# TCA cycle metabolites and amino acids in spent medium of mouse cortical astrocytes after 1 h with 50 µM glutamate

Cultured mouse cortical astrocytes were washed and incubated for one hour outside a CO2 incubator in base medium containing glucose, pyruvate, glutamine and 50 µM glutamate, after which the spent medium was collected. Astrocytes clear extracellular glutamate and release glutamine and lactate, so the medium reflects both what was supplied and what the cells took up or released. A targeted GC-MS panel measured TCA cycle intermediates, lactate and related amino acids.

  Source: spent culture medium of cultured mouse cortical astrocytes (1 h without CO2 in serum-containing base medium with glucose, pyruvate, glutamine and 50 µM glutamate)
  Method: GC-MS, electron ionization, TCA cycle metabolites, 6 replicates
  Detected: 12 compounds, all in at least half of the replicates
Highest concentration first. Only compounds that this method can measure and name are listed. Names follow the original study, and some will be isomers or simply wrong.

| Rank | Metabolite | Found in |
| --- | --- | --- |
| 1 | Glutamine | 6/6 |
| 2 | Lactic acid | 6/6 |
| 3 | Citric acid | 6/6 |
| 4 | 2-Hydroxyglutaric acid | 3/6 |
| 5 | Aspartic acid | 6/6 |
| 6 | Succinic acid | 6/6 |
| 7 | Glutamic acid | 6/6 |
| 8 | Fumaric acid | 6/6 |
| 9 | Malic acid | 6/6 |
| 10 | 2-Oxoglutaric acid | 6/6 |
| 11 | cis-Aconitic acid | 6/6 |
| 12 | Isocitric acid | 3/6 |

Glutamine and lactate account for most of the measured signal; glutamine was part of the supplied medium, and lactate is the main glycolytic product that astrocytes release from glucose. Glutamate is low despite being added, in line with efficient glutamate uptake by astrocytes, though levels in unused medium are not given for comparison. TCA intermediates other than citrate are scarce outside the cells.